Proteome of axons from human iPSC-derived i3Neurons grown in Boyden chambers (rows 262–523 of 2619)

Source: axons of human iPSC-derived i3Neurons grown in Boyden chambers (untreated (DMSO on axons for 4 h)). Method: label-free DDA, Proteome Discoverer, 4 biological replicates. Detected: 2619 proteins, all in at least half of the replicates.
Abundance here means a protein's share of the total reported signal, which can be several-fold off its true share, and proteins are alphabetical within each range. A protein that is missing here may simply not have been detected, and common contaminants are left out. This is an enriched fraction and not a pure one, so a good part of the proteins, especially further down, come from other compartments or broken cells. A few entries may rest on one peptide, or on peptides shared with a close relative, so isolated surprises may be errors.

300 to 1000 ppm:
• Actin, cytoplasmic 2 (ACTG1)
• Alpha-centractin (ACTR1A)
• Actin-related protein 2 (ACTR2)
• Alcohol dehydrogenase class-3 (ADH5)
• Afadin (AFDN)
• Aldo-keto reductase family 1 member A1 (AKR1A1)
• Succinate-semialdehyde dehydrogenase, mitochondrial (ALDH5A1)
• Alpha-aminoadipic semialdehyde dehydrogenase (ALDH7A1)
• Fructose-bisphosphate aldolase C (ALDOC)
• AP-1 complex subunit beta-1 (AP1B1)
• Adenomatous polyposis coli protein (APC)
• ADP-ribosylation factor 3 (ARF3)
• Rho GDP-dissociation inhibitor 1 (ARHGDIA)
• Actin-related protein 2/3 complex subunit 1A (ARPC1A)
• Actin-related protein 2/3 complex subunit 4 (ARPC4)
• Probable bifunctional dTTP/UTP pyrophosphatase/methyltransferase protein (ASMTL)
• Atlastin-1 (ATL1)
• Sarcoplasmic/endoplasmic reticulum calcium ATPase 2 (ATP2A2)
• ATP synthase peripheral stalk subunit b, mitochondrial (ATP5PB)
• V-type proton ATPase subunit d 1 (ATP6V0D1)
• V-type proton ATPase subunit C 1 (ATP6V1C1)
• V-type proton ATPase subunit E 1 (ATP6V1E1)
• V-type proton ATPase subunit H (ATP6V1H)
• Basigin (BSG)
• Calretinin (CALB2)
• Calpain-1 catalytic subunit (CAPN1)
• F-actin-capping protein subunit alpha-1 (CAPZA1)
• F-actin-capping protein subunit beta (CAPZB)
• Cysteine--tRNA ligase, cytoplasmic (CARS1)
• Cadherin-2 (CDH2)
• Centrosomal protein of 170 kDa (CEP170)
• Chloride intracellular channel protein 1 (CLIC1)
• Coatomer subunit alpha (COPA)
• Coronin-1A (CORO1A)
• Coronin-7 (CORO7)
• Coactosin-like protein (COTL1)
• Cytochrome c oxidase subunit 4 isoform 1, mitochondrial (COX4I1)
• Exportin-2 (CSE1L)
• Catenin beta-1 (CTNNB1)
• Cullin-3 (CUL3)
• NADH-cytochrome b5 reductase 3 (CYB5R3)
• Cytoplasmic FMR1-interacting protein 2 (CYFIP2)
• Dynactin subunit 2 (DCTN2)
• Desmin (DES)
• Dihydrolipoyllysine-residue succinyltransferase component of 2-oxoglutarate dehydrogenase complex, mitochondrial (DLST)
• Dynamin-1 (DNM1)
• Dedicator of cytokinesis protein 7 (DOCK7)
• Destrin (DSTN)
• EH domain-containing protein 1 (EHD1)
• Eukaryotic initiation factor 4A-I (EIF4A1)
• Band 4.1-like protein 1 (EPB41L1)
• ELKS/Rab6-interacting/CAST family member 1 (ERC1)
• Exocyst complex component 7 (EXOC7)
• Peptidyl-prolyl cis-trans isomerase FKBP4 (FKBP4)
• Glucose-6-phosphate 1-dehydrogenase (G6PD)
• Ganglioside-induced differentiation-associated protein 1 (GDAP1)
• Guanine nucleotide-binding protein G(i) subunit alpha-2 (GNAI2)
• Guanine nucleotide-binding protein G(q) subunit alpha (GNAQ)
• Guanine nucleotide-binding protein G(s) subunit alpha isoforms XLas (GNAS)
• Glycerol-3-phosphate dehydrogenase, mitochondrial (GPD2)
• Eukaryotic peptide chain release factor GTP-binding subunit ERF3A (GSPT1)
• Very-long-chain (3R)-3-hydroxyacyl-CoA dehydratase 3 (HACD3)
• Trifunctional enzyme subunit beta, mitochondrial (HADHB)
• Probable E3 ubiquitin-protein ligase HECTD4 (HECTD4)
• 3-hydroxyacyl-CoA dehydrogenase type-2 (HSD17B10)
• Very-long-chain 3-oxoacyl-CoA reductase (HSD17B12)
• Inactive hydroxysteroid dehydrogenase-like protein 1 (HSDL1)
• 10 kDa heat shock protein, mitochondrial (HSPE1)
• Insulin-like growth factor 2 mRNA-binding protein 1 (IGF2BP1)
• Immunoglobulin superfamily member 3 (IGSF3)
• Importin-5 (IPO5)
• Importin-9 (IPO9)
• Inositol-3-phosphate synthase 1 (ISYNA1)
• Kinesin-like protein KIF2A (KIF2A)
• Kinesin-1 heavy chain (KIF5B)
• Lon protease homolog, mitochondrial (LONP1)
• Lanosterol synthase (LSS)
• Microtubule-associated protein 1A (MAP1A)
• Microtubule-associated protein RP/EB family member 2 (MAPRE2)
• [F-actin]-monooxygenase MICAL1 (MICAL1)
• Moesin (MSN)
• Cytochrome c oxidase subunit 2 (MT-CO2)
• C-1-tetrahydrofolate synthase, cytoplasmic (MTHFD1)
• Unconventional myosin-XVIIIa (MYO18A)
• Unconventional myosin-VI (MYO6)
• N-acetyl-D-glucosamine kinase (NAGK)
• Nucleosome assembly protein 1-like 4 (NAP1L4)
• Beta-soluble NSF attachment protein (NAPB)
• Neurobeachin (NBEA)
• NADH dehydrogenase [ubiquinone] iron-sulfur protein 2, mitochondrial (NDUFS2)
• Neurofascin (NFASC)
• Nucleoside diphosphate kinase A (NME1)
• Neuronal cell adhesion molecule (NRCAM)
• Nuclear migration protein nudC (NUDC)
• 2-oxoglutarate dehydrogenase complex component E1 (OGDH)
• Obg-like ATPase 1 (OLA1)
• Ubiquitin thioesterase OTUB1 (OTUB1)
• Succinyl-CoA:3-ketoacid coenzyme A transferase 1, mitochondrial (OXCT1)
• Protein disulfide-isomerase (P4HB)
• Platelet-activating factor acetylhydrolase IB subunit alpha2 (PAFAH1B2)
• Serine/threonine-protein kinase PAK 2 (PAK2)
• Paralemmin-1 (PALM)
• Parkinson disease protein 7 (PARK7)
• Poly(rC)-binding protein 1 (PCBP1)
• Protein-L-isoaspartate(D-aspartate) O-methyltransferase (PCMT1)
• Prenylcysteine oxidase 1 (PCYOX1)
• cGMP-dependent 3',5'-cyclic phosphodiesterase (PDE2A)
• Protein disulfide-isomerase A4 (PDIA4)
• Membrane-associated progesterone receptor component 1 (PGRMC1)
• D-3-phosphoglycerate dehydrogenase (PHGDH)
• 5'-3' exonuclease PLD3 (PLD3)
• Peptidyl-prolyl cis-trans isomerase B (PPIB)
• Protein phosphatase 1 regulatory subunit 7 (PPP1R7)
• Serine/threonine-protein phosphatase 2A catalytic subunit alpha isoform (PPP2CA)
• Serine/threonine-protein phosphatase 2A 55 kDa regulatory subunit B alpha isoform (PPP2R2A)
• cAMP-dependent protein kinase catalytic subunit alpha (PRKACA)
• cAMP-dependent protein kinase type II-beta regulatory subunit (PRKAR2B)
• Peripherin (PRPH)
• Ribose-phosphate pyrophosphokinase 1 (PRPS1)
• Proteasome subunit alpha type-1 (PSMA1)
• Proteasome subunit alpha type-3 (PSMA3)
• Proteasome subunit alpha type-7 (PSMA7)
• Proteasome subunit beta type-5 (PSMB5)
• 26S proteasome non-ATPase regulatory subunit 11 (PSMD11)
• 26S proteasome non-ATPase regulatory subunit 12 (PSMD12)
• 26S proteasome non-ATPase regulatory subunit 13 (PSMD13)
• 26S proteasome non-ATPase regulatory subunit 3 (PSMD3)
• Nicotinate-nucleotide pyrophosphorylase [carboxylating] (QPRT)
• Ras-related protein Rab-10 (RAB10)
• Ras-related C3 botulinum toxin substrate 1 (RAC1)
• Dolichyl-diphosphooligosaccharide--protein glycosyltransferase subunit 1 (RPN1)
• Septin-11 (SEPTIN11)
• Septin-5 (SEPTIN5)
• Sideroflexin-1 (SFXN1)
• Sideroflexin-3 (SFXN3)
• Serine hydroxymethyltransferase, mitochondrial (SHMT2)
• Tricarboxylate transport protein, mitochondrial (SLC25A1)
• Mitochondrial 2-oxoglutarate/malate carrier protein (SLC25A11)
• Electrogenic aspartate/glutamate antiporter SLC25A13, mitochondrial (SLC25A13)
• ADP/ATP translocase 1 (SLC25A4)
• ADP/ATP translocase 2 (SLC25A5)
• Amino acid transporter heavy chain SLC3A2 (SLC3A2)
• Clathrin coat assembly protein AP180 (SNAP91)
• Alpha-synuclein (SNCA)
• Hsc70-interacting protein (ST13)
• Syntaxin-1B (STX1B)
• Synaptophysin (SYP)
• Tubulin-folding cofactor B (TBCB)
• Transportin-1 (TNPO1)
• Tropomyosin alpha-3 chain (TPM3)
• Heat shock protein 75 kDa, mitochondrial (TRAP1)
• Tripartite motif-containing protein 2 (TRIM2)
• Triple functional domain protein (TRIO)
• Tubulin alpha-1C chain (TUBA1C)
• E3 ubiquitin-protein ligase UBR4 (UBR4)
• UTP--glucose-1-phosphate uridylyltransferase (UGP2)
• Cytochrome b-c1 complex subunit 2, mitochondrial (UQCRC2)
• Ubiquitin carboxyl-terminal hydrolase 14 (USP14)
• Ubiquitin carboxyl-terminal hydrolase 9X (USP9X)
• Exportin-1 (XPO1)
• X-ray repair cross-complementing protein 5 (XRCC5)

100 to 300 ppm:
• Long-chain-fatty-acid--CoA ligase 4 (ACSL4)
• Actin, cytoplasmic 1 (ACTB)
• Mitochondrial inner membrane m-AAA protease component AFG3L2 (AFG3L2)
• AP-1 complex subunit gamma-1 (AP1G1)
• AP-1 complex subunit mu-1 (AP1M1)
• AP-3 complex subunit beta-2 (AP3B2)
• Acylamino-acid-releasing enzyme (APEH)
• PRA1 family protein 3 (ARL6IP5)
• Actin-related protein 2/3 complex subunit 3 (ARPC3)
• Alpha-tubulin N-acetyltransferase 1 (ATAT1)
• ATP synthase peripheral stalk subunit d, mitochondrial (ATP5PD)
• Phospholipid-transporting ATPase IA (ATP8A1)
• B-cell receptor-associated protein 31 (BCAP31)
• Complement component 1 Q subcomponent-binding protein, mitochondrial (C1QBP)
• Calcium-dependent secretion activator 1 (CADPS)
• Phosphatidate cytidylyltransferase 2 (CDS2)
• CLIP-associating protein 2 (CLASP2)
• CAP-Gly domain-containing linker protein 2 (CLIP2)
• COP9 signalosome complex subunit 2 (COPS2)
• Cellular retinoic acid-binding protein 2 (CRABP2)
• Casein kinase II subunit alpha (CSNK2A1)
• Catenin delta-2 (CTNND2)
• N(G),N(G)-dimethylarginine dimethylaminohydrolase 1 (DDAH1)
• Delta(24)-sterol reductase (DHCR24)
• Dihydrolipoyllysine-residue acetyltransferase component of pyruvate dehydrogenase complex, mitochondrial (DLAT)
• DnaJ homolog subfamily C member 5 (DNAJC5)
• Dynamin-3 (DNM3)
• Dystonin (DST)
• Enoyl-CoA hydratase, mitochondrial (ECHS1)
• Eukaryotic translation initiation factor 5A-1 (EIF5A)
• Endoplasmic reticulum resident protein 29 (ERP29)
• S-formylglutathione hydrolase (ESD)
• Electron transfer flavoprotein subunit alpha, mitochondrial (ETFA)
• Electron transfer flavoprotein subunit beta (ETFB)
• Farnesyl pyrophosphate synthase (FDPS)
• Fibronectin type III and SPRY domain-containing protein 1 (FSD1)
• FSD1-like protein (FSD1L)
• Trifunctional purine biosynthetic protein adenosine-3 (GART)
• Ganglioside-induced differentiation-associated protein 1-like 1 (GDAP1L1)
• Glyoxalase domain-containing protein 4 (GLOD4)
• Glycogen synthase kinase-3 beta (GSK3B)
• Histidine--tRNA ligase, cytoplasmic (HARS1)
• Adenosine 5'-monophosphoramidase HINT1 (HINT1)
• Heterogeneous nuclear ribonucleoprotein K (HNRNPK)
• Immunoglobulin superfamily containing leucine-rich repeat protein 2 (ISLR2)
• Kinesin-like protein KIF21B (KIF21B)
• LIM and SH3 domain protein 1 (LASP1)
• Leucine-rich repeat-containing protein 40 (LRRC40)
• Leucine-rich repeat-containing protein 47 (LRRC47)
• Microtubule-actin cross-linking factor 1, isoforms 1/2/3/4/5 (MACF1)
• Microtubule-associated protein 1S (MAP1S)
• Microtubule-associated protein 6 (MAP6)
• Macrophage migration inhibitory factor (MIF)
• Microtubule cross-linking factor 3 (MTCL3)
• Nucleosome assembly protein 1-like 1 (NAP1L1)
• Asparagine--tRNA ligase, cytoplasmic (NARS1)
• NADH dehydrogenase [ubiquinone] 1 alpha subcomplex subunit 9, mitochondrial (NDUFA9)
• NADH dehydrogenase [ubiquinone] iron-sulfur protein 3, mitochondrial (NDUFS3)
• NADH dehydrogenase [ubiquinone] flavoprotein 1, mitochondrial (NDUFV1)
• E3 ubiquitin-protein ligase NEDD4-like (NEDD4L)
• Polyadenylate-binding protein 1 (PABPC1)
• Programmed cell death 6-interacting protein (PDCD6IP)
• Pyruvate dehydrogenase E1 component subunit alpha, somatic form, mitochondrial (PDHA1)
• Pyruvate dehydrogenase E1 component subunit beta, mitochondrial (PDHB)
• Peroxiredoxin-6 (PRDX6)
• cAMP-dependent protein kinase type II-alpha regulatory subunit (PRKAR2A)
• Glucosidase 2 subunit beta (PRKCSH)
• Proteasome subunit alpha type-2 (PSMA2)
• Proteasome subunit alpha type-4 (PSMA4)
• Proteasome subunit alpha type-6 (PSMA6)
• Proteasome subunit beta type-1 (PSMB1)
• Proteasome subunit beta type-6 (PSMB6)
• 26S proteasome regulatory subunit 7 (PSMC2)
• 26S proteasome regulatory subunit 6A (PSMC3)
• 26S proteasome regulatory subunit 6B (PSMC4)
• 26S proteasome non-ATPase regulatory subunit 14 (PSMD14)
• 26S proteasome non-ATPase regulatory subunit 6 (PSMD6)
• Ras-related protein Rab-1A (RAB1A)
• Ras-related protein Rab-2A (RAB2A)
• Ras-related protein Rab-3A (RAB3A)
• Ras-related protein Rab-6A (RAB6A)
• UV excision repair protein RAD23 homolog B (RAD23B)
• Saccharopine dehydrogenase-like oxidoreductase (SCCPDH)
• Neuroserpin (SERPINI1)
• Endophilin-B1 (SH3GLB1)
• Monocarboxylate transporter 1 (SLC16A1)
• ADP/ATP translocase 3 (SLC25A6)
• Staphylococcal nuclease domain-containing protein 1 (SND1)
• Syntaxin-12 (STX12)
• Succinate--CoA ligase [ADP-forming] subunit beta, mitochondrial (SUCLA2)
• Synaptotagmin-7 (SYT7)
• Transaldolase (TALDO1)
• Very-long-chain enoyl-CoA reductase (TECR)
• Translationally-controlled tumor protein (TPT1)
• Ubiquitin-conjugating enzyme E2 N (UBE2N)
• Nucleolar transcription factor 1 (UBTF)
• Vesicle-associated membrane protein 2 (VAMP2)
• Neurosecretory protein VGF (VGF)
• Tryptophan--tRNA ligase, cytoplasmic (WARS1)
• WD repeat-containing protein 47 (WDR47)
• Tyrosine--tRNA ligase, cytoplasmic (YARS1)